## CCDC136 Coiled-coil domain containing 136, Macaca fascicularis

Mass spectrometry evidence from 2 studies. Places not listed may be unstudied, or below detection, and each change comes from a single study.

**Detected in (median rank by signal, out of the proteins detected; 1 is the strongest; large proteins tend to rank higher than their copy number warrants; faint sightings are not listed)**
sperm	rank 160 of 1500 (1 study)
cerebral cortex	rank 2100 of 5300 (1 study)
spinal cord	rank 2700 of 5200 (1 study)